## putA (Bifunctional protein PutA) in Bordetella pertussis

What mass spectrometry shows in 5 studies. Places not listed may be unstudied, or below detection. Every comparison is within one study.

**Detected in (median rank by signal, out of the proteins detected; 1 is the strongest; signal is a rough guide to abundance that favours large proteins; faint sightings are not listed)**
* cultured cells — rank 360 of 1500 (4 studies, 61 to 480)

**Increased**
* Bordetella pertussis Tohama I cultured in Steiner-Scholte medium; hfq deletion vs wild type, both in iron-depleted medium: 2.1x (n=4)
* Bordetella pertussis Tohama I cultured in Steiner-Scholte medium; iron-depleted vs iron-replete medium, hfq mutant: 4.3x (n=4)

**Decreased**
* Bordetella pertussis Tohama I bacterial cells grown in Stainer-Scholte medium; JN1 rplN 5'-UTR mutant vs wild type: 2.4x (n=3)
* Bordetella pertussis Tohama I cells from batch bioreactor cultures in chemically defined Stainer-Scholte-derived medium; 18 h 45 min vs 12 h of batch culture: 1.7x (n=3)
* Bordetella pertussis Tohama I cells from batch bioreactor cultures in chemically defined Stainer-Scholte-derived medium; 26 h vs 22 h of batch culture: 1.8x (n=3)